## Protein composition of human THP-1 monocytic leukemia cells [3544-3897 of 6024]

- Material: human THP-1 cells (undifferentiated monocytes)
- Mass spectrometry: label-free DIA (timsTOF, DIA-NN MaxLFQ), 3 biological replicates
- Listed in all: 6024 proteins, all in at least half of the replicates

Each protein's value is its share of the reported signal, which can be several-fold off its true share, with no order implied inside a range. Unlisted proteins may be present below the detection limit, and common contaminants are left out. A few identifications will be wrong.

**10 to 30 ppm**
ABCB10 (ATP-binding cassette sub-family B member 10, mitochondrial); ABRACL (Costars family protein ABRACL); ABRAXAS2 (BRISC complex subunit Abraxas 2); ACAD8 (Isobutyryl-CoA dehydrogenase, mitochondrial); ACAP2 (Arf-GAP with coiled-coil, ANK repeat and PH domain-containing protein 2); ACSF3 (Malonate--CoA ligase ACSF3, mitochondrial); ACSL5 (Long-chain-fatty-acid--CoA ligase 5); ADD2 (Beta-adducin); AGT (Angiotensinogen); ALDH1B1 (Aldehyde dehydrogenase X, mitochondrial); ALDH4A1 (Delta-1-pyrroline-5-carboxylate dehydrogenase, mitochondrial); ANAPC1 (Anaphase-promoting complex subunit 1); ANAPC5 (Anaphase-promoting complex subunit 5); ANKFY1 (Rabankyrin-5); ANKLE2 (Ankyrin repeat and LEM domain-containing protein 2).
ANKMY2 (Ankyrin repeat and MYND domain-containing protein 2); ANKZF1 (tRNA endonuclease ANKZF1); APP (Amyloid-beta precursor protein); ARAP1 (Arf-GAP with Rho-GAP domain, ANK repeat and PH domain-containing protein 1); ARHGAP30 (Rho GTPase-activating protein 30); ARID3B (AT-rich interactive domain-containing protein 3B); ATAD2 (ATPase family AAA domain-containing protein 2); ATG5 (Autophagy protein 5); ATP11A (Phospholipid-transporting ATPase IH); ATP6V0A1 (V-type proton ATPase 116 kDa subunit a 1); AURKA (Aurora kinase A); AVL9 (Late secretory pathway protein AVL9 homolog); B4GALT1 (Beta-1,4-galactosyltransferase 1); BAK1 (Bcl-2 homologous antagonist/killer); BCAT2 (Branched-chain-amino-acid aminotransferase, mitochondrial).
BCL10 (B-cell lymphoma/leukemia 10); BCS1L (Mitochondrial chaperone BCS1); BET1 (BET1 homolog); BLVRB (Flavin reductase (NADPH)); BMI1 (Polycomb complex protein BMI-1); BPTF (Nucleosome-remodeling factor subunit BPTF); C2CD5 (C2 domain-containing protein 5); C2orf69 (Mitochondrial protein C2orf69); CAMKK2 (Calcium/calmodulin-dependent protein kinase kinase 2); CANT1 (Soluble calcium-activated nucleotidase 1); CBX4 (E3 SUMO-protein ligase CBX4); CCDC134 (Coiled-coil domain-containing protein 134); CCDC137 (Coiled-coil domain-containing protein 137); CCDC32 (Coiled-coil domain-containing protein 32); CCNB1 (G2/mitotic-specific cyclin-B1).
CCNC (Cyclin-C); CCNH (Cyclin-H); CCNYL1 (Cyclin-Y-like protein 1); CCPG1 (Cell cycle progression protein 1); CD81 (CD81 antigen); CD99L2 (CD99 antigen-like protein 2); CDK19 (Cyclin-dependent kinase 19); CDK7 (Cyclin-dependent kinase 7); CEP152 (Centrosomal protein of 152 kDa); CERT1 (Ceramide transfer protein); CFAP298 (Cilia- and flagella-associated protein 298); CHD1 (Chromodomain-helicase-DNA-binding protein 1); CHD2 (Chromodomain-helicase-DNA-binding protein 2); CIB1 (Calcium and integrin-binding protein 1); CKB (Creatine kinase B-type).
CLCC1 (Chloride channel CLIC-like protein 1); CLDND1 (Claudin domain-containing protein 1); CLIC6 (Chloride intracellular channel protein 6); CNOT7 (CCR4-NOT transcription complex subunit 7); COA7 (Cytochrome c oxidase assembly factor 7); COG6 (Conserved oligomeric Golgi complex subunit 6); COG8 (Conserved oligomeric Golgi complex subunit 8); COL6A1 (Collagen alpha-1(VI) chain); COQ5 (2-methoxy-6-polyprenyl-1,4-benzoquinol methylase, mitochondrial); COX7A2L (Cytochrome c oxidase subunit 7A2-like, mitochondrial); CPQ (Carboxypeptidase Q); CSNK1G1 (Casein kinase I isoform gamma-1); CTNNA1 (Catenin alpha-1); CUL4B (Cullin-4B); CWC25 (Pre-mRNA-splicing factor CWC25 homolog).
CXorf38 (Uncharacterized protein CXorf38); CXXC1 (CXXC-type zinc finger protein 1); CYBB (NADPH oxidase 2); DAG1 (Dystroglycan 1); DBN1 (Drebrin); DCP2 (m7GpppN-mRNA hydrolase); DCTN6 (Dynactin subunit 6); DCUN1D1 (DCN1-like protein 1); DDX28 (Probable ATP-dependent RNA helicase DDX28); DDX55 (ATP-dependent RNA helicase DDX55); DGKA (Diacylglycerol kinase alpha); DLGAP4 (Disks large-associated protein 4); DOCK10 (Dedicator of cytokinesis protein 10); DPYSL3 (Dihydropyrimidinase-related protein 3); DZIP3 (E3 ubiquitin-protein ligase DZIP3).
EDEM1 (ER degradation-enhancing alpha-mannosidase-like protein 1); EFL1 (Elongation factor-like GTPase 1); EFR3A (Protein EFR3 homolog A); EGFL7 (Epidermal growth factor-like protein 7); EIF2D (Eukaryotic translation initiation factor 2D); ELL (RNA polymerase II elongation factor ELL); ELP5 (Elongator complex protein 5); EMB (Embigin); EP400 (E1A-binding protein p400); EPB41 (Protein 4.1); ERCC5 (DNA excision repair protein ERCC-5); ERLEC1 (Endoplasmic reticulum lectin 1); EVL (Ena/VASP-like protein); EXOC1 (Exocyst complex component 1); EXOC5 (Exocyst complex component 5).
EXOC8 (Exocyst complex component 8); FABP3 (Fatty acid-binding protein, heart); FASTKD5 (FAST kinase domain-containing protein 5, mitochondrial); FBXO30 (F-box only protein 30); FECH (Ferrochelatase, mitochondrial); FES (Tyrosine-protein kinase Fes/Fps); FIBP (Acidic fibroblast growth factor intracellular-binding protein); FNDC3A (Fibronectin type-III domain-containing protein 3A); FOXP1 (Forkhead box protein P1); FRYL (Protein furry homolog-like); FTSJ1 (tRNA (cytidine(32)/guanosine(34)-2'-O)-methyltransferase); GATB (Glutamyl-tRNA(Gln) amidotransferase subunit B, mitochondrial); GATM (Glycine amidinotransferase, mitochondrial); GCLC (Glutamate--cysteine ligase catalytic subunit); GDAP2 (Ganglioside-induced differentiation-associated protein 2).
GGA2 (ADP-ribosylation factor-binding protein GGA2); GLIPR2 (Golgi-associated plant pathogenesis-related protein 1); GNA11 (Guanine nucleotide-binding protein subunit alpha-11); GNG10 (Guanine nucleotide-binding protein G(I)/G(S)/G(O) subunit gamma-10); GNPNAT1 (Glucosamine 6-phosphate N-acetyltransferase); GOLGA2 (Golgin subfamily A member 2); GOLGA5 (Golgin subfamily A member 5); GOLGA7 (Golgin subfamily A member 7); GPALPP1 (GPALPP motifs-containing protein 1); GPATCH4 (G patch domain-containing protein 4); GSDMD (Gasdermin-D); GSPT2 (Eukaryotic peptide chain release factor GTP-binding subunit ERF3B); GTF2A1 (Transcription initiation factor IIA subunit 1); GTF2H2/GTF2H2C (General transcription factor IIH subunit 2); HACL1 (2-hydroxyacyl-CoA lyase 1).
HIRIP3 (HIRA-interacting protein 3); HLA-E (HLA class I histocompatibility antigen, alpha chain E); HMGCL (Hydroxymethylglutaryl-CoA lyase, mitochondrial); HOOK3 (Protein Hook homolog 3); HSPA13 (Heat shock 70 kDa protein 13); HTT (Huntingtin); HYAL3 (Hyaluronidase-3); HYCC1 (Hyccin); IFT27 (Intraflagellar transport protein 27 homolog); IKBKG (NF-kappa-B essential modulator); INTS10 (Integrator complex subunit 10); INTS15 (Integrator complex subunit 15); INTS9 (Integrator complex subunit 9); IPO8 (Importin-8); IQGAP2 (Ras GTPase-activating-like protein IQGAP2).
ISCU (Iron-sulfur cluster assembly enzyme ISCU); ITSN2 (Intersectin-2); JMJD6 (Bifunctional arginine demethylase and lysyl-hydroxylase JMJD6); KIN (DNA/RNA-binding protein KIN17); KLC4 (Kinesin light chain 4); KYAT3 (Kynurenine--oxoglutarate transaminase 3); L3MBTL3 (Lethal(3)malignant brain tumor-like protein 3); LAS1L (Ribosomal biogenesis protein LAS1L); LATS1 (Serine/threonine-protein kinase LATS1); LPCAT3 (Lysophospholipid acyltransferase 5); LRCH1 (Leucine-rich repeat and calponin homology domain-containing protein 1); LRCH3 (DISP complex protein LRCH3); LY75 (Lymphocyte antigen 75); LYRM7 (Complex III assembly factor LYRM7); MAEA (E3 ubiquitin-protein transferase MAEA).
MAP1B (Microtubule-associated protein 1B); MARF1 (Meiosis regulator and mRNA stability factor 1); MCAT (Malonyl-CoA-acyl carrier protein transacylase, mitochondrial); MECP2 (Methyl-CpG-binding protein 2); MED18 (Mediator of RNA polymerase II transcription subunit 18); MED23 (Mediator of RNA polymerase II transcription subunit 23); MEF2C (Myocyte-specific enhancer factor 2C); METTL16 (RNA N(6)-adenosine-methyltransferase METTL16); METTL5 (rRNA N(6)-adenosine-methyltransferase METTL5); MGMT (Methylated-DNA--protein-cysteine methyltransferase); MGRN1 (E3 ubiquitin-protein ligase MGRN1); MIOS (GATOR2 complex protein MIOS); MIPEP (Mitochondrial intermediate peptidase); MLLT1 (Protein ENL); MLYCD (Malonyl-CoA decarboxylase, mitochondrial).
MMS19 (MMS19 nucleotide excision repair protein homolog); MOSPD2 (Motile sperm domain-containing protein 2); MOV10 (Helicase MOV-10); MPHOSPH8 (M-phase phosphoprotein 8); MRPL30 (Large ribosomal subunit protein uL30m); MRPS18B (Small ribosomal subunit protein mS40); MSRB3 (Methionine-R-sulfoxide reductase B3); MT-ND4 (NADH-ubiquinone oxidoreductase chain 4); MTOR (Serine/threonine-protein kinase mTOR); MX1 (Interferon-induced GTP-binding protein Mx1); MYEF2 (Myelin expression factor 2); NAA35 (N-alpha-acetyltransferase 35, NatC auxiliary subunit); NABP1 (SOSS complex subunit B2); NCAPD3 (Condensin-2 complex subunit D3); NCAPG2 (Condensin-2 complex subunit G2).
NDC1 (Nucleoporin NDC1); NDUFC1 (NADH dehydrogenase [ubiquinone] 1 subunit C1, mitochondrial); NEMP1 (Nuclear envelope integral membrane protein 1); NFATC2IP (NFATC2-interacting protein); NFIC (Nuclear factor 1 C-type); NFS1 (Cysteine desulfurase); NFU1 (NFU1 iron-sulfur cluster scaffold homolog, mitochondrial); NGDN (Neuroguidin); NIBAN2 (Protein Niban 2); NMRAL1 (NmrA-like family domain-containing protein 1); NOM1 (Nucleolar MIF4G domain-containing protein 1); NOP53 (Ribosome biogenesis protein NOP53); NRM (Nurim); NSRP1 (Nuclear speckle splicing regulatory protein 1); NUDT16 (U8 snoRNA-decapping enzyme).
NUMB (Protein numb homolog); OARD1 (ADP-ribose glycohydrolase OARD1); ORC4 (Origin recognition complex subunit 4); ORC5 (Origin recognition complex subunit 5); ORMDL1 (ORM1-like protein 1); OSBPL1A (Oxysterol-binding protein-related protein 1); OSTM1 (Osteopetrosis-associated transmembrane protein 1); PALS2 (Protein PALS2); PAN3 (PAN2-PAN3 deadenylation complex subunit PAN3); PCTP (Phosphatidylcholine transfer protein); PDLIM5 (PDZ and LIM domain protein 5); PDPK1 (3-phosphoinositide-dependent protein kinase 1); PHAX (Phosphorylated adapter RNA export protein); PHC2 (Polyhomeotic-like protein 2); PI4KB (Phosphatidylinositol 4-kinase beta).
PIGU (GPI-anchor transamidase component PIGU); PLA2G15 (Lysosomal phospholipase A and acyltransferase); PLAUR (Urokinase plasminogen activator surface receptor); POFUT2 (GDP-fucose protein O-fucosyltransferase 2); POLR2M (DNA-directed RNA polymerase II subunit GRINL1A); POLR3E (DNA-directed RNA polymerase III subunit RPC5); POLR3F (DNA-directed RNA polymerase III subunit RPC6); POLRMT (DNA-directed RNA polymerase, mitochondrial); PPIC (Peptidyl-prolyl cis-trans isomerase C); PPP2R5E (Serine/threonine-protein phosphatase 2A 56 kDa regulatory subunit epsilon isoform); PPP3CC (Serine/threonine-protein phosphatase 2B catalytic subunit gamma isoform); PRIM1 (DNA primase small subunit); PRKAB1 (5'-AMP-activated protein kinase subunit beta-1); PRMT3 (Protein arginine N-methyltransferase 3); PRPS2 (Ribose-phosphate pyrophosphokinase 2).
PSMF1 (Proteasome inhibitor PI31 subunit); PTPA (Serine/threonine-protein phosphatase 2A activator); PTRH2 (Peptidyl-tRNA hydrolase 2, mitochondrial); PUS7 (Pseudouridylate synthase 7 homolog); PYCR3 (Pyrroline-5-carboxylate reductase 3); QSOX2 (Sulfhydryl oxidase 2); QTRT2 (Queuine tRNA-ribosyltransferase accessory subunit 2); RAB20 (Ras-related protein Rab-20); RAI1 (Retinoic acid-induced protein 1); RBBP6 (E3 ubiquitin-protein ligase RBBP6); RBM27 (RNA-binding protein 27); RBMX2 (RNA-binding motif protein, X-linked 2); RET (Proto-oncogene tyrosine-protein kinase receptor Ret); REXO4 (RNA exonuclease 4); RFC1 (Replication factor C subunit 1).
RHBDD1 (Rhomboid-related protein 4); RIPK2 (Receptor-interacting serine/threonine-protein kinase 2); RMND1 (Required for meiotic nuclear division protein 1 homolog); RNF126 (E3 ubiquitin-protein ligase RNF126); RPF2 (Ribosome production factor 2 homolog); RPP14 (Ribonuclease P protein subunit p14); RPP38 (Ribonuclease P protein subunit p38); RRAGA (Ras-related GTP-binding protein A); RREB1 (Ras-responsive element-binding protein 1); RRP8 (Ribosomal RNA-processing protein 8); RTF2 (Replication termination factor 2); SAP130 (Histone deacetylase complex subunit SAP130); SCML2 (Sex comb on midleg-like protein 2); SCO1 (Protein SCO1 homolog, mitochondrial); SCO2 (Protein SCO2 homolog, mitochondrial).
SEPTIN5 (Septin-5); SFSWAP (Splicing factor, suppressor of white-apricot homolog); SGPL1 (Sphingosine-1-phosphate lyase 1); SHMT1 (Serine hydroxymethyltransferase, cytosolic); SKAP2 (Src kinase-associated phosphoprotein 2); SLC25A15 (Mitochondrial ornithine transporter 1); SLC27A4 (Long-chain fatty acid transport protein 4); SLC39A3 (Zinc transporter ZIP3); SLX9 (Ribosome biogenesis protein SLX9 homolog); SNIP1 (Smad nuclear-interacting protein 1); SOAT1 (Sterol O-acyltransferase 1); SPAST (Spastin); SPNS1 (Protein spinster homolog 1); SRGAP2 (SLIT-ROBO Rho GTPase-activating protein 2); STAG1 (Cohesin subunit SA-1).
STAT5B (Signal transducer and activator of transcription 5B); STEAP3 (Metalloreductase STEAP3); STEEP1 (STING ER exit protein); STIM1 (Stromal interaction molecule 1); STK39 (STE20/SPS1-related proline-alanine-rich protein kinase); STRIP1 (Striatin-interacting protein 1); STX10 (Syntaxin-10); SULT1A1 (Sulfotransferase 1A1); TAB2 (TGF-beta-activated kinase 1 and MAP3K7-binding protein 2); TAF7 (Transcription initiation factor TFIID subunit 7); TBC1D9B (TBC1 domain family member 9B); TCIRG1 (V-type proton ATPase 116 kDa subunit a 3); TDP2 (Tyrosyl-DNA phosphodiesterase 2); TELO2 (Telomere length regulation protein TEL2 homolog); TGOLN2 (Trans-Golgi network integral membrane protein 2).
THG1L (Probable tRNA(His) guanylyltransferase); TIFA (TRAF-interacting protein with FHA domain-containing protein A); TIMM21 (Mitochondrial import inner membrane translocase subunit Tim21); TIMP1 (Metalloproteinase inhibitor 1); TJAP1 (Tight junction-associated protein 1); TM9SF1 (Transmembrane 9 superfamily member 1); TMA16 (Translation machinery-associated protein 16); TMEM11 (Transmembrane protein 11, mitochondrial); TMEM87A (Transmembrane protein 87A); TOLLIP (Toll-interacting protein); TOM1 (Target of Myb1 membrane trafficking protein); TP53BP2 (Apoptosis-stimulating of p53 protein 2); TPRKB (EKC/KEOPS complex subunit TPRKB); TRABD (TraB domain-containing protein); TRADD (Tumor necrosis factor receptor type 1-associated DEATH domain protein).
TRAF2 (TNF receptor-associated factor 2); TRAPPC1 (Trafficking protein particle complex subunit 1); TRAPPC11 (Trafficking protein particle complex subunit 11); TRAPPC6B (Trafficking protein particle complex subunit 6B); TRIM22 (E3 ubiquitin-protein ligase TRIM22); TTC13 (Tetratricopeptide repeat protein 13); TUBGCP4 (Gamma-tubulin complex component 4); TUT4 (Terminal uridylyltransferase 4); UBAP2 (Ubiquitin-associated protein 2); UBE2D1 (Ubiquitin-conjugating enzyme E2 D1); UBE2T (Ubiquitin-conjugating enzyme E2 T); UCKL1 (Uridine-cytidine kinase-like 1); UNC119B (Protein unc-119 homolog B); UNC93B1 (Protein unc-93 homolog B1); URB2 (Unhealthy ribosome biogenesis protein 2 homolog).
USP19 (Ubiquitin carboxyl-terminal hydrolase 19); UTP23 (rRNA-processing protein UTP23 homolog); UTP25 (U3 small nucleolar RNA-associated protein 25 homolog); VPS28 (Vacuolar protein sorting-associated protein 28 homolog); VPS39 (Vam6/Vps39-like protein); VPS72 (Vacuolar protein sorting-associated protein 72 homolog); WAPL (Wings apart-like protein homolog); WDFY4 (WD repeat- and FYVE domain-containing protein 4); WDR4 (tRNA (guanine-N(7)-)-methyltransferase non-catalytic subunit WDR4); WDR55 (WD repeat-containing protein 55); WDR75 (WD repeat-containing protein 75); WDR76 (WD repeat-containing protein 76); WDR89 (WD repeat-containing protein 89); WDR91 (WD repeat-containing protein 91); YEATS4 (YEATS domain-containing protein 4).
YIPF3 (Protein YIPF3); ZC3H13 (Zinc finger CCCH domain-containing protein 13); ZC3H7A (Zinc finger CCCH domain-containing protein 7A); ZDHHC3 (Palmitoyltransferase ZDHHC3); ZFAND6 (AN1-type zinc finger protein 6); ZMIZ1 (Zinc finger MIZ domain-containing protein 1); ZMYND8 (MYND-type zinc finger-containing chromatin reader ZMYND8); ZNF512 (Zinc finger protein 512); ZNHIT2 (Zinc finger HIT domain-containing protein 2).